2-oxoglutarate dehydrogenase E1 component (odhA), Bordetella pertussis

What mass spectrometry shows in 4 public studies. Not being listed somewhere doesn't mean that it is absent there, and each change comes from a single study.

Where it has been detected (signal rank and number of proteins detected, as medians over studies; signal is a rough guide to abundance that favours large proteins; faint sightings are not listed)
- cultured cells [rank 68 of 1500 (4 studies, 22 to 130)]

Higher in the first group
- iron-depleted vs iron-replete medium, hfq mutant, in Bordetella pertussis Tohama I cultured in Steiner-Scholte medium: 1.5-fold (n=4)

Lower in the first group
- hfq deletion vs wild type, both in iron-replete medium, in Bordetella pertussis Tohama I cultured in Steiner-Scholte medium: 1.6-fold (n=4)
- JN1 rplN 5'-UTR mutant vs wild type, in Bordetella pertussis Tohama I bacterial cells grown in Stainer-Scholte medium: 2.3-fold (n=3)
- JN1 rplN 5'-UTR mutant vs wild type, in TCA-precipitated culture supernatant of Bordetella pertussis Tohama I grown in Stainer-Scholte medium: 1.8-fold (n=3)